# Drosophila melanogaster Heat shock protein 67B3 (Hsp67Bc) [P22979]

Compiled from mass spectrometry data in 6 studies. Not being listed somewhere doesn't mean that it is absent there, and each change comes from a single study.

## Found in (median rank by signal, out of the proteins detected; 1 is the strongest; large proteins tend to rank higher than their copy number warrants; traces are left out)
- head  rank 1800 of 5300 (3 studies, 590 to 1800)
- flight muscle  rank 1300 of 2200 (1 study)
- prepupa  rank 3100 of 6900 (1 study)

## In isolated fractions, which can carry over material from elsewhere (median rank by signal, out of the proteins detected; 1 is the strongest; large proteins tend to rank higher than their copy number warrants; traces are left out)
- brain, mitochondria  rank 520 of 2000 (1 study)